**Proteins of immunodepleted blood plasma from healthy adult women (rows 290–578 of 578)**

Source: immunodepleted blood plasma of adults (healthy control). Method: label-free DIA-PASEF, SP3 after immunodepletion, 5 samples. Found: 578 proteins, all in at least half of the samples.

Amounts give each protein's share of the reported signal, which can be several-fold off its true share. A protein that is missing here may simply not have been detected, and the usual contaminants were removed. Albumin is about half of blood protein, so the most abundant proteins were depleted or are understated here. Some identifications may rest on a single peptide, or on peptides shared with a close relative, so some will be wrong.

HPR [P00739]: 67 ppm; IGHV1-2 [P23083]: 64 ppm; DSG2 [Q14126]: 64 ppm; SPP2 [Q13103]: 63 ppm; IGHV3-49 [A0A0A0MS15]: 61 ppm; EXT2 [Q93063]: 61 ppm; GAPDH [P04406]: 60 ppm; S100A8 [P05109]: 59 ppm; KIT [P10721]: 58 ppm; CDH1 [P12830]: 58 ppm; UMOD [P07911]: 58 ppm; IGLV7-43 [P04211]: 58 ppm; ACE [P12821]: 57 ppm; UBB/UBC/RPS27A/… [P0CG47]: 57 ppm; LCN2 [P80188]: 57 ppm; RNASE2 [P10153]: 57 ppm; POSTN [Q15063]: 56 ppm; BLVRB [P30043]: 56 ppm; MENT [Q9BUN1]: 55 ppm; LILRA3 [Q8N6C8]: 55 ppm; PRDX1 [Q06830]: 54 ppm; CRISP3 [P54108]: 54 ppm; PODXL [O00592]: 53 ppm; EFEMP1 [Q12805]: 53 ppm; ANGPTL3 [Q9Y5C1]: 53 ppm; IGLV3-9 [A0A075B6K5]: 53 ppm; CAMP [P49913]: 53 ppm; CETP [P11597]: 53 ppm; ICAM3 [P32942]: 53 ppm.
CTSD [P07339]: 53 ppm; IGHG3 [P01860]: 53 ppm; IGFBP2 [P18065]: 53 ppm; DSP [P15924]: 52 ppm; HLA-A [P04439]: 52 ppm; VCP [P55072]: 52 ppm; MUCL1 [Q96DR8]: 52 ppm; IGFBP4 [P22692]: 52 ppm; CALR [P27797]: 52 ppm; ALDOB [P05062]: 50 ppm; FGL1 [Q08830]: 50 ppm; FBLN5 [Q9UBX5]: 50 ppm; FCGR3B [O75015]: 49 ppm; PLA2G7 [Q13093]: 49 ppm; REG1A [P05451]: 49 ppm; H6PD [O95479]: 49 ppm; ADGRG6 [Q86SQ4]: 49 ppm; PCSK9 [Q8NBP7]: 48 ppm; ST3GAL4 [Q11206]: 48 ppm; AKAP12 [Q02952]: 48 ppm; SEMA4B [Q9NPR2]: 48 ppm; APMAP [Q9HDC9]: 48 ppm; CADM1 [Q9BY67]: 47 ppm; NEO1 [Q92859]: 47 ppm; B4GALT1 [P15291]: 47 ppm; FLT4 [P35916]: 46 ppm; GP5 [P40197]: 46 ppm; ALCAM [Q13740]: 46 ppm; TMSB4X [P62328]: 45 ppm.
EXTL2 [Q9UBQ6]: 45 ppm; PDGFRB [P09619]: 45 ppm; PKM [P14618]: 43 ppm; SAA2 [P0DJI9]: 43 ppm; COL1A2 [P08123]: 42 ppm; IGKV1D-33/IGKV1-33 [P01593]: 42 ppm; DPEP2 [Q9H4A9]: 42 ppm; PEBP4 [Q96S96]: 42 ppm; COL6A1 [P12109]: 41 ppm; MMP2 [P08253]: 41 ppm; HEXB [P07686]: 41 ppm; SLC3A2 [P08195]: 41 ppm; IGFBP6 [P24592]: 41 ppm; IGHV1-69 [P01742]: 40 ppm; FUCA2 [Q9BTY2]: 40 ppm; PPIA [P62937]: 40 ppm; FTL [P02792]: 40 ppm; LRP1 [Q07954]: 40 ppm; IGLV2-14 [P01704]: 40 ppm; CPQ [Q9Y646]: 39 ppm; MRC1 [P22897]: 39 ppm; CILP2 [Q8IUL8]: 39 ppm; IGFBP5 [P24593]: 39 ppm; RNF17 [Q9BXT8]: 39 ppm; IGHV3-15 [A0A0B4J1V0]: 38 ppm; PTPRS [Q13332]: 38 ppm; PVR [P15151]: 37 ppm; SELENBP1 [Q13228]: 37 ppm; NECTIN1 [Q15223]: 37 ppm.
AXL [P30530]: 37 ppm; PDIA3 [P30101]: 36 ppm; NCAM2 [O15394]: 36 ppm; EZR [P15311]: 36 ppm; CD248 [Q9HCU0]: 36 ppm; SMC3 [Q9UQE7]: 36 ppm; PFN1 [P07737]: 36 ppm; MEGF8 [Q7Z7M0]: 35 ppm; MAN2A1 [Q16706]: 35 ppm; RARRES2 [Q99969]: 35 ppm; H2AC4/H2AZ1/H2AC11/… [P04908]: 35 ppm; CTSZ [Q9UBR2]: 35 ppm; MGP [P08493]: 35 ppm; IGHD [P01880]: 35 ppm; ITGB1 [P05556]: 35 ppm; TXN [P10599]: 35 ppm; TALDO1 [P37837]: 34 ppm; PSMA6 [P60900]: 34 ppm; IGF1 [P05019]: 33 ppm; IGLV1-44 [P01699]: 33 ppm; HBA1 [P69905]: 33 ppm; SPARCL1 [Q14515]: 33 ppm; LAMB1 [P07942]: 33 ppm; JUP [P14923]: 33 ppm; BLMH [Q13867]: 33 ppm; IGKV1-8 [A0A0C4DH67]: 32 ppm; ANK1 [P16157]: 32 ppm; PRG2 [P13727]: 32 ppm; MMRN1 [Q13201]: 32 ppm.
RTN4RL2 [Q86UN3]: 32 ppm; NOTCH3 [Q9UM47]: 32 ppm; NEGR1 [Q7Z3B1]: 31 ppm; IGKV1-17 [P01599]: 31 ppm; SELP [P16109]: 31 ppm; IGFBP7 [Q16270]: 31 ppm; DAG1 [Q14118]: 31 ppm; GSTO1 [P78417]: 30 ppm; LDHA [P00338]: 30 ppm; LTF [P02788]: 30 ppm; MDH1 [P40925]: 30 ppm; CAPN1 [P07384]: 29 ppm; ENG [P17813]: 29 ppm; MSLN [Q13421]: 29 ppm; IL6ST [P40189]: 29 ppm; AK1 [P00568]: 29 ppm; OGN [P20774]: 29 ppm; FABP5 [Q01469]: 29 ppm; CACNA2D1 [P54289]: 29 ppm; CD109 [Q6YHK3]: 28 ppm; PTPRM [P28827]: 28 ppm; CNTN3 [Q9P232]: 28 ppm; ROBO4 [Q8WZ75]: 28 ppm; LECT2 [O14960]: 28 ppm; PRCP [P42785]: 28 ppm; TUBB4B [P68371]: 27 ppm; FSTL1 [Q12841]: 27 ppm; ISLR [O14498]: 27 ppm; FGFR1 [P11362]: 27 ppm.
PDCD10 [Q9BUL8]: 27 ppm; ACTA2/ACTG2 [P62736]: 27 ppm; ARG1 [P05089]: 26 ppm; TLN1 [Q9Y490]: 26 ppm; B3GNT2 [Q9NY97]: 26 ppm; OIT3 [Q8WWZ8]: 26 ppm; EGFR [P00533]: 25 ppm; S100A4 [P26447]: 25 ppm; ADA2 [Q9NZK5]: 25 ppm; FLNA [P21333]: 25 ppm; FAP [Q12884]: 25 ppm; UACA [Q9BZF9]: 24 ppm; PAM [P19021]: 24 ppm; IGHV5-51 [A0A0C4DH38]: 24 ppm; CNTN4 [Q8IWV2]: 24 ppm; PTPRF [P10586]: 24 ppm; HSPA8 [P11142]: 24 ppm; HYOU1 [Q9Y4L1]: 24 ppm; NID1 [P14543]: 24 ppm; NME2 [P22392]: 23 ppm; FERMT3 [Q86UX7]: 23 ppm; BPGM [P07738]: 23 ppm; ENPEP [Q07075]: 23 ppm; ANXA2 [P07355]: 23 ppm; NRCAM [Q92823]: 22 ppm; PSMA1 [P25786]: 22 ppm; IGLV2-18 [A0A075B6J9]: 22 ppm; YWHAZ [P63104]: 22 ppm; CR2 [P20023]: 22 ppm.
CD163 [Q86VB7]: 21 ppm; ITLN1 [Q8WWA0]: 21 ppm; TAGLN2 [P37802]: 21 ppm; PLEK [P08567]: 21 ppm; P4HB [P07237]: 21 ppm; EEF1A1/EEF1A1P5 [P68104]: 20 ppm; IGF2R [P11717]: 20 ppm; TPI1 [P60174]: 20 ppm; PPIB [P23284]: 20 ppm; PLXNA4 [Q9HCM2]: 20 ppm; RNH1 [P13489]: 20 ppm; IGLV3-25 [P01717]: 20 ppm; ITGA2B [P08514]: 20 ppm; FBN1 [P35555]: 20 ppm; KRT19 [P08727]: 19 ppm; STAB1 [Q9NY15]: 19 ppm; CFL1 [P23528]: 19 ppm; FABP1 [P07148]: 19 ppm; IGFBP1 [P08833]: 19 ppm; ERAP1 [Q9NZ08]: 18 ppm; CTSL [P07711]: 18 ppm; YWHAB [P31946]: 18 ppm; SOD1 [P00441]: 17 ppm; IGKV1-16 [P04430]: 17 ppm; RELN [P78509]: 17 ppm; PGK1 [P00558]: 17 ppm; VCL [P18206]: 17 ppm; ADGRF5 [Q8IZF2]: 17 ppm; ALDOC [P09972]: 17 ppm.
RNASE4 [P34096]: 17 ppm; ADAMDEC1 [O15204]: 16 ppm; TSKU [Q8WUA8]: 16 ppm; LTA4H [P09960]: 16 ppm; PRDX6 [P30041]: 16 ppm; GLIPR2 [Q9H4G4]: 16 ppm; CHI3L1 [P36222]: 16 ppm; TKT [P29401]: 16 ppm; MSN [P26038]: 16 ppm; CDHR5 [Q9HBB8]: 15 ppm; SLC4A1 [P02730]: 15 ppm; LGALS7 [P47929]: 15 ppm; ST3GAL6 [Q9Y274]: 15 ppm; WDR1 [O75083]: 15 ppm; PECAM1 [P16284]: 15 ppm; HSPB1 [P04792]: 15 ppm; ANKRD36/ANKRD20A4P/ANKRD20A8P/… [A6QL64]: 15 ppm; HYAL1 [Q12794]: 15 ppm; TPM4 [P67936]: 14 ppm; CALM1/CALM2/CALM3 [P0DP23]: 14 ppm; P0DOX3 (Immunoglobulin delta heavy chain): 14 ppm; IGKV1-39/IGKV1D-39 [P01597]: 14 ppm; OSMR [Q99650]: 14 ppm; AMY2A [P04746]: 14 ppm; MMP9 [P14780]: 14 ppm; DNAH5 [Q8TE73]: 14 ppm; IDE [P14735]: 14 ppm; MPO [P05164]: 13 ppm; GALNT17 [Q6IS24]: 13 ppm.
TUBB1 [Q9H4B7]: 13 ppm; IGHV3-38 [A0A0C4DH36]: 12 ppm; HSP90AA1 [P07900]: 12 ppm; PM20D1 [Q6GTS8]: 12 ppm; PRAP1 [Q96NZ9]: 11 ppm; ERAP2 [Q6P179]: 11 ppm; CAPZB [P47756]: 11 ppm; PARK7 [Q99497]: 11 ppm; FCN1 [O00602]: 11 ppm; MYH9 [P35579]: 11 ppm; IGHV4-4 [A0A075B6R2]: 11 ppm; SNED1 [Q8TER0]: 11 ppm; VSIG4 [Q9Y279]: 10 ppm; CDH6 [P55285]: 10 ppm; PF4 [P02776]: 10 ppm; ALDH1A1 [P00352]: 10 ppm; TFPI [P10646]: 10 ppm; H4C1 [P62805]: 9.9 ppm; CES1 [P23141]: 9.4 ppm; SERPINB1 [P30740]: 9.3 ppm; HLA-B [P01889]: 8.8 ppm; CCDC126 [Q96EE4]: 8.6 ppm; CA6 [P23280]: 8.5 ppm; HEG1 [Q9ULI3]: 8.2 ppm; GDI2 [P50395]: 8 ppm; ATP5F1B [P06576]: 8 ppm; APP [P05067]: 7.9 ppm; CAP1 [Q01518]: 7.8 ppm; PNP [P00491]: 7.7 ppm.
TUBA1B [P68363]: 7.3 ppm; COL3A1 [P02461]: 6.9 ppm; IGLV3-21 [P80748]: 6.8 ppm; RSU1 [Q15404]: 6.8 ppm; ALAD [P13716]: 6.8 ppm; YWHAG [P61981]: 6.7 ppm; PGD [P52209]: 6.7 ppm; IGKV2-30 [P06310]: 5.9 ppm; GGCT [O75223]: 5.8 ppm; NIF3L1 [Q9GZT8]: 5.6 ppm; CYCS [P99999]: 5.5 ppm; CTSG [P08311]: 5.4 ppm; GMFG [O60234]: 5.2 ppm; PTPA [Q15257]: 5 ppm; PGAM1 [P18669]: 4.8 ppm; ITGB3 [P05106]: 4.6 ppm; YWHAE [P62258]: 4.2 ppm; SFTPB [P07988]: 4.2 ppm; IDH1 [O75874]: 3.5 ppm; LTBP1 [Q14766]: 3.3 ppm; NME1 [P15531]: 3.2 ppm; MAN2A2 [P49641]: 3.2 ppm; HAL [P42357]: 2.1 ppm; GHR [P10912]: 2.1 ppm; MFAP4 [P55083]: 1.6 ppm; TANC1 [Q9C0D5]: 1.6 ppm; ACTR3 [P61158]: 1.4 ppm; PLS3 [P13797]: 1 ppm.